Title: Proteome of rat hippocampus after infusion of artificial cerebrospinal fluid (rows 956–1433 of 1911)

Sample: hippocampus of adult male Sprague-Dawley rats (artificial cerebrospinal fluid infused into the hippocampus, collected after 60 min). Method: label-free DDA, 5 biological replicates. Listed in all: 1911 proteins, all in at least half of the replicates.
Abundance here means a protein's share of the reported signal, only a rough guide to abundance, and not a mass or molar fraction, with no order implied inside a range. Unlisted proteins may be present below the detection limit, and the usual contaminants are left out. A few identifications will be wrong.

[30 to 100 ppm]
Symbol	Accession
Abi2	F1LYA6
Ablim1	A0A0G2JW01
Acad9	B1WC61
Acadl	P15650
Aco1	G3V6S2
Acp1	Z4YNF4
Acsf2	Q499N5
Acsl6	A0A0A6YYM0
Actr1a	P85515
Acy1a	Q6AYS7
Adam11	A0A1W2Q6C2
Adam22	M0R5P8
Adam23	D3ZT36
Agap2	Q8CGU4
Agfg1	Q4KLH5
Ahnak	A0A0G2JU96
Ahsa1	B0BN63
Ak3	Q6P2A5
Ak5	M0R7U1
Akr7a2	Q8CG45
Aldh1b1	G3V7I5
Aldh7a1	Q64057
Alg2	G3V6U3
Anxa11	Q5XI77
Anxa3	P14669
Anxa7	Q6IRJ7
Ap1m1	Q32Q06
Ap3d1	B5DFK6
Apba1	F1LR60
Apex1	P43138
App	P08592
Appl1	D3ZWA8
Arhgap1	D4A6C5
Arpc5l	A1L108
Atox1	Q9WUC4
Atp1b3	Q63377
Bcat1	P54690
Bclaf1	A0A0G2K1G0
Brsk1	B2DD29
Btf3l4	D4A3I4
Ca1	B0BNN3
Camkk1	F1LQD2
Capn2	Q07009
Caprin1	A0A0G2K8H0
Capza1	B2GUZ5
Carmil2	D3ZC15
Cbr1	P47727
Ccsap	D3ZZM9
Cd200	P04218
Cdc42ep4	B1WC33
Cdh2	G3V803
Cdk5	Q03114
Cep170b	D4A1G8
Chl1	M0RC17
Ckap5	F1M949
Clip2	G3V949
Cmpk1	A0A0G2JSJ2
Cnksr2	Q9Z1T4
Cnn3	P37397
Cops4	Q68FS2
Cops7a	F1MAA2
Cops8	Q6P4Z9
Coro2b	F1LMV9
Crk	Q63768
Csnk2a1	P19139
Cstb	P01041
Ctbp1	Q9Z2F5
Ctsb	P00787
Cttnbp2	Q2IBD4
Cyb5r1	G3V9S0
Dagla	Q5YLM1
Dclk2	Q5MPA9
Dctn4	Q9QUR2
Ddb1	G3V8T4
Dhx9	D4A9D6
Dlg1	A0A0G2K1M2
Dlgap1	G3V849
Dlgap4	G3V927
Dnajc11	B1WBY5
Dusp3	A0A0G2K3I9
Dync1li1	G3V7G0
Dync1li2	Q62698
Dynlrb1	P62628
Echs1	P14604
Eci1	P23965
Eea1	A0A0G2K051
Ehd1	Q641Z6
Eif2s1	P68101
Eif2s3	P81795
Eif3h	Q6P9U8
Eif3j	A0JPM9
Eif4g1	D3ZU13
Elavl1	B5DF91
Eloc	P83941
Epha6	P54758
Epn2	Q505I9
Eps15l1	D3ZJR1
Ermn	Q5RJL0
Erp29	P52555
Etfdh	Q66HF3
Exoc4	Q62824
Exoc5	P97878
Exoc8	O54924
Fabp3	P07483
Fabp5	P55053
Fah	P25093
Fam49a	B0BN65
Farsb	Q68FT7
Fbxl16	Q5MJ12
Fis1	P84817
Fkbp3	G3V6L9
Fkbp4	Q9QVC8
Fubp1	A0A140TAJ3
Fxyd7	P59649
Fyn	Q62844
G6pdx	P05370
Gabarapl2	P60522
Gabra1	P62813
Gabra2	F1LNE8
Gars1	Q5I0G4
Gdap1l1	B4F774
Ggt7	Q99MZ4
Gnb4	O35353
Gnb5	P62882
Gng3	G3V8K2
Gpc1	Q6P7Q2
Grin1	Q62648
Grin2b	G3V746
Gripap1	Q9JHZ4
Grn	G3V8V1
Gsta4	P14942
Gstm5	Q9Z1B2
Gstz1	P57113
Guk1	E9PTV0
Hapln4	D3Z9H2
Hdgfl3	Q923W4
Hgs	A0A140TAH1
Hint3	F1M9G8
Hmgn3	M0R953
Hnrnpab	Q9QX80
Hnrnpdl	A0A0G2KAZ7
Hp1bp3	Q6P747
Hpcal4	P35332
Hspa1l	P55063
Iars2	A0A0G2K261
Iqgap2	F1LW74
Iqsec2	A0A0G2JZX5
Irgq	A0A0G2K1U9
Iscu	B2RZ79
Itih3	D3ZBS2
Itpr1	F1LNT1
Kcnab2	A0A0G2K670
Khdrbs1	Q91V33
Kif21a	D3ZCG2
Klc2	B2GV74
Lancl2	Q68FQ9
Lin7a	Q9Z250
Lnpk	A0JN29
LOC100909878	D3ZLL8
LOC100910506	A0A0G2K2L8
LOC100911361	D4A6A2
Lonp1	Q924S5
Lrpprc	F1LM33
Lrrc59	Q5RJR8
Map6d1	D3ZT16
Map7d2	D4A4L4
Mapk10	A0A0U1RVI2
Marc2	D3Z900
Mark2	A0A0G2K6X6
Mcu	M0RDI5
Mpp6	A0A0G2K4N7
Mpst	P97532
Mtch1	B0BN30
Mthfd1	G3V6S5
Mtx1	A0A0G2JU49
Myl12b	A0A0G2JSW0
Myo18a	A0A0G2JY08
Myo1d	Q63357
Naca	M0R9L0
Nap1l1	G3V6H9
Nars	F1LPV0
Naxd	D3ZLK9
Naxe	B0BNM1
Ncam2	A0A0G2K7P9
Nckipsd	D3ZWX4
Ndrg1	Q6JE36
Ndrg3	Q6AYR2
Ndufa3	A0A0G2KAA3
Ndufa8	F7EXQ7
Ndufb6	D3ZZ21
Ndufb9	B2RYW3
Ndufs2	Q641Y2
Nlgn3	F1LPZ8
Nptx1	P47971
Nras	Q04970
Nrxn1	Q63372
Nrxn3	Q07310
Nsmf	D4AAJ2
Nucb1	Q63083
Nudt3	Q566C7
Oat	P04182
Ociad1	Q5XIG4
Olfm1	Q62609
Paics	P51583
Pccb	P07633
Pdap1	Q62785
Pde1b	Q01066
Pfas	A0A0G2JTN4
Pfdn5	B5DFN4
Pgd	P85968
Pgrmc2	Q5XIU9
Phactr1	P62024
Pi4ka	O08662
Picalm	A0A0G2JTT2
Pin1	B0BNL2
Pkn3	D3ZC07
Plaa	P54319
Plch2	D4AAX6
Plpbp	D3ZCA0
Pnp	P85973
Pnpo	O88794
Ppm1h	Q5M821
Ppme1	Q4FZT2
Ppp1cc	A0A0G2JVK2
Ppp1r1b	Q6J4I0
Ppp1r2	P50411
Ppp1r21	F1LYZ8
Ppp1r9a	O35867
Ppp2r2a	P36876
Ppp2r5c	A0A0G2JZD1
Ppt1	P45479
Prep	O70196
Prepl	A0A0G2JX67
Prkaca	A1L1M0
Prkar2a	A0A0G2K405
Prpsap2	O08618
Prxl2a	Q6AXX6
Psip1	F1SW39
Psma2	P17220
Psma4	P21670
Psma6	P60901
Psmb1	P18421
Psmb4	P34067
Psmc1	P62193
Psmc4	Q63570
Psmc5	P62198
Psmd1	G3V8B6
Psmd11	A0A0G2JWX1
Psmd13	B0BN93
Psmd14	Q4V8E2
Psmd3	Q5U2S7
Psmd9	G3V9P0
Ptgr2	Q5BK81
Ptprd	M0RB22
Ptprs	Q64605
Pvalb	P02625
Pygm	G3V8V3
Qki	Q91XU1
Rab18	Q5EB77
Rab21	Q6AXT5
Rab35	Q5U316
Rab3b	Q63941
Rab3gap2	D4ABP4
Rab5a	M0RC99
Rab6b	A0A0G2JT78
Rabggta	Q08602
Rabl6	D3ZKQ4
Rangap1	F1MAA5
Rap1gap	F1LV89
Rap1gap2	A0A0G2K0S7
Rbbp4	B5DFB2
Rftn2	D3ZII1
RGD1559896	D3ZY47
Rgs7	P49803
Rida	P52759
Rnh1	A0A0G2K9E0
Rpl10l	D4A1P2
Rpl23	P62832
Rpl24	P83732
Rpl26	G3V6I9
Rpl34	B2RZD4
Rpl35	P17078
Rpl36l3	D3ZZ95
Rpn2	P25235
Rps12	Q6PDW1
Rps13l1	M0RCY2
Rps14	P13471
Rps21	P05765
Rps7	P62083
Ryr2	B0LPN4
Safb	A0A0G2JZI0
Samm50	Q6AXV4
Sccpdh	Q6AY30
Scg5	G3V714
Scp2	F1LQ55
Sec14l2	Q5EBD0
Sec31a	G3V699
Setd7	D4ADE5
Shank3	Q9JLU4
Shisa6	D4A4M0
Shroom2	D4A053
Sik3	M0RD40
Snap29	Q9JI56
Snx12	D4A719
Soga3	D4A0A1
Sord	P27867
Sptb	A0A140UHX6
Sptbn4	A0A0G2K677
Src	Q9WUD9
Srgap3	F1M5M9
Srsf3	Q0ZFS8
Srsf7	D4A720
Ssb	P38656
Stam	B5DF55
Stk39	O88506
Stoml2	Q4FZT0
Strn	G3V6L8
Strn4	F1M6V8
Stxbp5l	D3ZU84
Syn3	A0A096MIT7
Tardbp	I6L9G6
Tecr	Q64232
Thop1	P24155
Timm10	P62074
Timm13	P62076
Timm44	G3V640
Timm9	Q9WV97
Tmem30a	A0A0G2JXG3
Tmem65	F1LQZ0
Tnks1bp1	D3ZF26
Tom1	Q5XI21
Tomm34	Q3KRD5
Tomm40	G3V8F5
Tpd52	A0A0G2K865
Tpm4	P09495
Trap1	Q5XHZ0
Trim2	D3ZM62
Trim28	O08629
Trio	F1M0Z1
Tuba8	Q6AY56
Txndc17	B0K010
Ube2k	D3ZXS8
Ube2o	F1M403
Uchl3	D4ABI6
Ufm1	Q5BJP3
Unc13a	Q62768
Usp14	Q5U2N2
Usp7	F1LM09
Usp9x	A0A0G2K2C7
Vars1	Q04462
Vps26b	B1WBS4
Vps29	A0A0G2JTS3
Vta1	A0A096MKH2
Wasf3	M0R7F3
Wdr13	A0A0G2K0H6
Wdr47	G3V9M3
Xpnpep1	A0A0G2JV31
Yars	A0A0H2UHG0
Zc2hc1a	A0A0G2K782

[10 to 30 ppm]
Gene	Accession
Acss2	G3V9U0
Ap3m2	P53678
Ap3s2	A0A0G2K302
Api5	B1WC49
Arhgap39	F1LR18
Arl3	F8WG91
Arl6ip5	A0A0H2UHF6
Arpp19	Q712U5
Atg3	Q6AZ50
Atxn2l	A0A0G2JYE0
Banf1	Q9R1T1
C3	M0RBF1
Calb2	P47728
Capns1	Q64537
Cbx3	Q5RJK5
Cck	P01355
Cd59	P27274
Cd82	O70352
Celf2	Z4YNP1
Copb1	P23514
Coro1b	G3V940
Crat	A0A0H2UI21
Ctnnd1	D3ZZZ9
Cuta	G3V616
Dars1	P15178
Dctn6	D4ADD8
Ddx17	A0A096MIX2
Ddx19a	Q68FX3
Ddx3x	A0A0G2K719
Ddx6	D3ZD73
Dgkg	P49620
Dlgap3	G3V7T8
Dnm2	P39052
Dync1i2	Q6AZ35
Eif3c	B5DFC8
Eif4g3	A0A0G2JY73
Elp1	F1LP76
Enpp6	B0BND0
Faim2	O88407
Fam126b	Q4V7D4
Fbxo2	G3V774
Fkbp2	D3ZZR9
Gna13	Q6Q7Y5
Gnaz	P19627
Gria3	G3V8Y9
Grm5	P31424
Gspt1	Q6AYD5
Hars	Q4QQV4
Hcn1	Q9JKB0
Hdgf	Q8VHK7
Homer3	Q9Z2X5
Hsbp1	Q8K3X8
Ipo5	D4A781
Itsn1	Q9WVE9
Kbtbd11	D4A5J1
Kif5b	Q2PQA9
Ktn1	D4A4Z9
LOC100910678	D3ZP49
LOC100911356	G3V907
LOC100911485	F7FHF7
Map1s	P0C5W1
Mars	D3Z941
Metap2	P38062
Mtdh	Q9Z1W6
Mthfd1l	B2GUZ3
Mtss2	D4A3S6
Myadm	Q05BA4
Myef2	A0A0G2K402
Nceh1	B2GV54
Ndufa12	F1LXA0
Nlgn2	Q62888
Nono	Q5FVM4
Oga	A0A0H2UI10
Ogdhl	D3ZQD3
P02262	P02262
Pak2	Q64303
Palm2	A0A096MIZ1
Pde1a	A0A0G2K2K1
Pfdn6	Q6MGC4
Pgam5	G3V9N1
Pip4k2a	Q9R0I8
Ppfia2	F1M8A4
Ppp1r1a	P19103
Psmb2	P40307
Psmc6	G3V6W6
Psmd7	D4AEH3
Psme1	Q63797
Rab12	D4A376
Rab4b	P51146
Rabgap1	D3ZX42
Rap2b	P61227
Rasgrf2	A0A0G2JW65
Rdx	E9PT65
Rgs14	O08773
Rpl15	P61314
Rpl18a	P62718
Rps16	A0A1W2Q631
Rps20l1	A0A0G2K6L6
Scai	F1M3P6
Sec24c	B5DEG8
Septin4	A0A096MJN4
Serpina1	A0A0G2JZ73
Sh3bgrl	B5DFD8
Shisa7	D3ZPJ0
Slc25a1	P32089
Slc2a1	P11167
Slk	O08815
Smap1	M0RC57
Snx27	M0RBS9
Tbc1d24	A0A0G2K5B0
Tln1	G3V852
Tomm22	Q75Q41
Tprg1l	A8WCF8
Twf1	Q5RJR2
Uso1	P41542
Vgf	F1LP80
Vps28	A0A0H2UHM0
Zfp428	D4A7Q6
Zyx	D4A7U1